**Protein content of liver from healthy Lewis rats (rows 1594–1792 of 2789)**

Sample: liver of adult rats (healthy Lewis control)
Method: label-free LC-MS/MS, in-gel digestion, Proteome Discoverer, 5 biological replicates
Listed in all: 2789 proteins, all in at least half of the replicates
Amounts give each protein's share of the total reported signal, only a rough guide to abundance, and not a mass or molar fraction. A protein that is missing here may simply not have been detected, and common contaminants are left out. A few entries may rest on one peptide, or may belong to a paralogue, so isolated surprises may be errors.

Gene or accession	Description	Amount (ppm)	Found in
Gstp1	Glutathione S-transferase P	24	4/5
XP_008765516.1	myosin light chain 1/3, skeletal muscle isoform isoform X1	24	5/5
AAH94212.1	phosphofructokinase, muscle	24	5/5
XP_006255261.1	retinoblastoma-like protein 2 isoform X1	24	4/5
XP_008763809.1	tonsoku-like protein isoform X1	24	4/5
XP_008769054.1	exportin-7 isoform X1	24	5/5
Atp5pf	ATP synthase peripheral stalk subunit F6, mitochondrial	24	5/5
NP_663774.1	Bartomin	24	4/5
Apoa2	Apolipoprotein A-II	24	5/5
Snrnp200	U5 small nuclear ribonucleoprotein 200 kDa helicase	24	4/5
XP_017451722.1	band 4.1-like protein 3 isoform X2	24	5/5
Pkm	Pyruvate kinase PKM	24	5/5
Thop1	Thimet oligopeptidase	24	5/5
NP_001014173.2	haloacid dehalogenase-like hydrolase domain-containing protein 2 precursor	23	5/5
Dync1li2	Cytoplasmic dynein 1 light intermediate chain 2	23	5/5
NP_001100719.1	Catechol O-methyltransferase domain-containing protein 1	23	4/5
XP_006239367.1	protein DDI1 homolog 2 isoform X1	23	5/5
XP_008771020.1	ATP-dependent 6-phosphofructokinase, liver type isoform X1	23	5/5
Pdcd6	Programmed cell death protein 6	23	4/5
NP_001123971.1	tetratricopeptide repeat protein 38	23	5/5
AAP88584.1	TID-1 short isoform	23	5/5
H1-5	Histone H1.5	23	5/5
NP_001104263.1	Splicing factor 1 isoform 1	23	5/5
Dpysl4	Dihydropyrimidinase-related protein 4	23	5/5
Gpx3	Glutathione peroxidase 3	23	5/5
NP_001100488.2	Rabankyrin-5	22	5/5
NP_001007614.1	probable ATP-dependent RNA helicase DDX5	22	5/5
XP_006243961.1	CLIP-associating protein 2 isoform X1	22	4/5
Napa	Alpha-soluble NSF attachment protein	22	5/5
NP_001102600.1	Translin-associated factor X-interacting protein 1	22	4/5
XP_006246642.1	sodium/potassium-transporting ATPase subunit beta-2 isoform X1	22	5/5
Wdr7	WD repeat-containing protein 7	22	5/5
Fam136a	Protein FAM136A	22	5/5
Fkbp8	Peptidyl-prolyl cis-trans isomerase FKBP8	22	4/5
Pdgfc	Platelet-derived growth factor C	22	5/5
XP_008759900.1	spectrin alpha chain, non-erythrocytic 1 isoform X6	22	5/5
Ppif	Peptidyl-prolyl cis-trans isomerase F, mitochondrial	22	5/5
XP_003751690.1	pterin-4-alpha-carbinolamine dehydratase 2 isoform X1	22	5/5
Rps12	Small ribosomal subunit protein eS12	22	4/5
XP_006232813.1	hyaluronan and proteoglycan link protein 2 isoform X1	22	5/5
EDL89594.1	cytochrome P450, 3a18	22	4/5
Mt-atp8	ATP synthase F(0) complex subunit 8	22	5/5
Pgrmc2	Membrane-associated progesterone receptor component 2	22	5/5
Icam1	Intercellular adhesion molecule 1	22	5/5
Arpc1b	Actin-related protein 2/3 complex subunit 1B	22	5/5
Acsl6	Long-chain-fatty-acid--CoA ligase 6	22	5/5
Cul3	Cullin-3	22	5/5
ACP50397.1	NADH dehydrogenase subunit 1 (mitochondrion)	22	4/5
NP_942032.1	ADP-ribosylation factor-like protein 6-interacting protein 1	22	4/5
XP_006228777.1	eukaryotic translation initiation factor 3 subunit K isoform X1	21	4/5
Atp2b3	Plasma membrane calcium-transporting ATPase 3	21	5/5
Nup85	Nuclear pore complex protein Nup85	21	4/5
Hint3	Adenosine 5'-monophosphoramidase HINT3	21	5/5
NP_001101912.1	NADH dehydrogenase [ubiquinone] 1 beta subcomplex subunit 7	21	5/5
NP_001102452.2	Cofilin-2	21	5/5
EDL83656.1		21	5/5
EDL84249.1	rCG56651, isoform CRA_a	21	5/5
NP_001101916.1	ATP-binding cassette sub-family E member 1	21	4/5
Gnai2	Guanine nucleotide-binding protein G(i) subunit alpha-2	21	5/5
Oxr1	Oxidation resistance protein 1	21	5/5
EDL97386.1	Similar to immunoglobulin heavy chain	21	5/5
NP_001000713.1	olfactory receptor Olr1523	21	5/5
NP_001164020.1	Transmembrane protein 256	21	4/5
Ggact	Gamma-glutamylaminecyclotransferase	21	4/5
NP_001099702.1	Cleft lip and palate transmembrane protein 1	21	5/5
Coro1a	Coronin-1A	21	4/5
XP_006246211.1	clathrin interactor 1 isoform X1	21	5/5
ACN54045.1	DNA-directed polymerase delta interacting protein 2	21	5/5
NP_001100683.1	Ubiquitin-like modifier-activating enzyme 6	21	4/5
XP_006237414.1	scavenger receptor cysteine-rich type 1 protein M130 isoform X1	21	5/5
Eif5	Eukaryotic translation initiation factor 5	20	5/5
EDM07412.1	rCG54396, isoform CRA_c	20	4/5
Esyt1	Extended synaptotagmin-1	20	5/5
XP_001063315.1	integrin alpha-IIb isoform X1	20	5/5
Iyd	Iodotyrosine deiodinase 1	20	5/5
NP_001102916.1	ubiquinol-cytochrome c reductase complex assembly factor 1	20	5/5
NP_942053.2	RUN domain-containing protein 3A	20	5/5
Ptma	Prothymosin alpha	20	4/5
Idi1	Isopentenyl-diphosphate Delta-isomerase 1	20	5/5
Tagln	Transgelin	20	4/5
Capns1	Calpain small subunit 1	20	5/5
NP_001102606.1	Vascular non-inflammatory molecule 3 precursor	20	5/5
XP_008762377.1	centrosomal protein of 85 kDa isoform X1	20	5/5
XP_017450989.1	60S ribosomal protein L29 isoform X1	20	4/5
Tcea1	Transcription elongation factor A protein 1	20	5/5
Pdlim1	PDZ and LIM domain protein 1	20	4/5
Csrp1	Cysteine and glycine-rich protein 1	20	5/5
Emc2	ER membrane protein complex subunit 2	20	4/5
Rpl37a	Large ribosomal subunit protein eL43	20	4/5
Rmdn3	Regulator of microtubule dynamics protein 3	20	5/5
Eif6	Eukaryotic translation initiation factor 6	20	5/5
Sult1e1	Sulfotransferase 1E1	20	4/5
NP_113912.1	Secretory carrier-associated membrane protein 3	20	5/5
XP_006232686.1	interleukin enhancer-binding factor 2 isoform X1	20	5/5
Tppp	Tubulin polymerization-promoting protein	20	5/5
CAA43137.1	beta-globin chain	19	5/5
NP_001094183.1	Rap1 GTPase-activating protein 1	19	5/5
NP_001032272.1	Rho-related GTP-binding protein RhoG	19	4/5
NP_001099900.1	microsomal glutathione S-transferase 2	19	3/5
Nid2	Nidogen-2	19	4/5
XP_006246009.2	synaptogyrin-3 isoform X1	19	5/5
AAB00991.1	cytochrome c oxidase subunit I (mitochondrion)	19	5/5
EDM13401.1	rCG21456, isoform CRA_b	19	5/5
NP_001041339.1	UPF0568 protein C14orf166 homolog	19	5/5
AAQ91025.1		19	4/5
NP_001102290.2	alpha-galactosidase A	19	5/5
XP_008763070.1	enhancer of rudimentary homolog isoform X2	19	5/5
EDL99674.1	prolyl endopeptidase	19	5/5
XP_017445118.1	phospholemman isoform X1	19	5/5
Acot7	Cytosolic acyl coenzyme A thioester hydrolase	19	5/5
EDM14972.1		19	5/5
XP_006236078.1	RNA-binding protein EWS isoform X1	19	5/5
XP_006223377.1	interferon lambda-2-like	19	4/5
AAP92659.1		19	5/5
Agmo	Alkylglycerol monooxygenase	19	4/5
XP_006254778.1	sorting nexin-2 isoform X1	19	4/5
XP_006241871.1	gasdermin-D isoform X1	19	4/5
XP_006238444.1	S-methyl-5'-thioadenosine phosphorylase isoform X1	18	5/5
XP_008768269.1	protein RUFY3 isoform X11	18	5/5
Krtcap2	Dolichyl-diphosphooligosaccharide--protein glycosyltransferase subunit KCP2	18	3/5
Gpx4	Phospholipid hydroperoxide glutathione peroxidase	18	5/5
XP_006222125.1	importin-5	18	5/5
Phgdh	D-3-phosphoglycerate dehydrogenase	18	5/5
EDL94875.1	Calpain 2	18	5/5
XP_006231687.1	glycerol-3-phosphate acyltransferase 1, mitochondrial isoform X1	18	5/5
NP_001100915.1	Heat shock 70 kDa protein 12A	18	5/5
Npm1	Nucleophosmin	18	5/5
Myo1c	Unconventional myosin-Ic	18	5/5
Prkar2a	cAMP-dependent protein kinase type II-alpha regulatory subunit	18	5/5
Cdh17	Cadherin-17	18	5/5
NP_001099344.2	Myosin light chain kinase, smooth muscle	18	5/5
Serbp1	SERPINE1 mRNA-binding protein 1	18	5/5
NP_001164072.1	Signal recognition particle subunit SRP72	18	5/5
Nptn	Neuroplastin	18	5/5
NP_001029070.1	calumenin isoform b precursor	18	4/5
XP_006221824.1	solute carrier family 25 member 51-like isoform X2	18	5/5
Gfm1	Elongation factor G, mitochondrial	18	5/5
Pi4ka	Phosphatidylinositol 4-kinase alpha	18	5/5
XP_006225529.1	uncharacterized protein LOC102550714	18	3/5
NP_001013882.1	Peptidyl-tRNA hydrolase 2, mitochondrial	18	5/5
AAP92575.1		18	5/5
Strap	Serine-threonine kinase receptor-associated protein	18	4/5
Amph	Amphiphysin	18	5/5
Mag	Myelin-associated glycoprotein	18	5/5
P81827	Urinary protein 1	17	4/5
Dnajb11	DnaJ homolog subfamily B member 11	17	5/5
ABF69299.1	Vesicle-associated membrane protein 2, partial	17	5/5
Ero1a	ERO1-like protein alpha	17	4/5
XP_006231137.1	fatty acid desaturase 1 isoform X1	17	5/5
NP_001029301.1	translocation protein sec62	17	4/5
EDL81269.1		17	5/5
AAA41369.1	immunoglobulin light chain, partial	17	4/5
XP_006239742.1	cytochrome c oxidase subunit 7A2 like isoform X1	17	4/5
Azgp1	Zinc-alpha-2-glycoprotein	17	5/5
XP_006247987.1	THO complex subunit 4 isoform X1	17	5/5
Mesd	LRP chaperone MESD	17	5/5
NP_001129279.1	Core histone macro-H2A.2	17	5/5
AAS66236.1		17	5/5
Ctbs	Di-N-acetylchitobiase	17	4/5
XP_006251146.1	dihydropyrimidinase-related protein 1 isoform X1	17	5/5
XP_017459656.1	ATP-binding cassette sub-family A member 6 isoform X1	17	3/5
Cox6a1	Cytochrome c oxidase subunit 6A1, mitochondrial	17	4/5
P11517	Hemoglobin subunit beta-2	17	4/5
Aqp1	Aquaporin-1	17	4/5
NP_001003978.1	Eukaryotic peptide chain release factor GTP-binding subunit ERF3A	17	5/5
Rer1	Protein RER1	17	4/5
NP_001013116.1	dehydrogenase/reductase (SDR family) member 7-like 1	17	5/5
EDM02157.1	Synapsin II, isoform CRA_a	17	5/5
XP_008760688.1	breast carcinoma-amplified sequence 1 homolog isoform X1	17	5/5
Lpcat3	Lysophospholipid acyltransferase 5	17	4/5
Syngr1	Synaptogyrin-1	17	5/5
NP_001178588.1	poly	16	4/5
Scp2	Sterol carrier protein 2	16	5/5
Map1lc3b	Microtubule-associated protein 1 light chain 3 beta	16	5/5
EDL83790.1	phenylalkylamine Ca2+ antagonist (emopamil) binding protein, isoform CRA_a	16	5/5
NP_001102797.1	coronin-1C	16	5/5
Cyp4f1	Cytochrome P450 4F1	16	5/5
Atxn10	Ataxin-10	16	5/5
XP_006226632.1	plexin-B1	16	5/5
NP_001099608.2	Proteasome assembly chaperone 2	16	5/5
NP_001034124.2	serine/arginine-rich splicing factor 7	16	5/5
XP_006234963.1	COP9 signalosome complex subunit 2 isoform X1	16	5/5
AAQ05977.1	CRAMP precursor, partial	16	5/5
NP_001186107.1	MICOS complex subunit MIC26	16	5/5
Scarb2	Lysosome membrane protein 2	16	4/5
XP_006222439.1	LYR motif-containing protein 4	16	4/5
EDL92303.1		16	4/5
XP_006230711.1	reticulon-3 isoform X1	16	5/5
Ppp1cb	Serine/threonine-protein phosphatase PP1-beta catalytic subunit	16	5/5
EDL96999.1	trefoil factor 2 (spasmolytic protein 1), isoform CRA_a	16	5/5
EDM17812.1	parvin, alpha, isoform CRA_a	16	4/5
Pmpca	Mitochondrial-processing peptidase subunit alpha	16	5/5
NP_062001.2	alpha-internexin	16	5/5
Ccdc43	Coiled-coil domain-containing protein 43	16	4/5
NP_446254.1	transforming growth factor-beta-induced protein ig-h3 precursor	16	5/5
NP_001258253.1	C-Myc-binding protein	16	5/5
Ppm1a	Protein phosphatase 1A	16	5/5
Lgmn	Legumain	16	4/5
NP_001102458.1	Epoxide hydrolase 3	16	5/5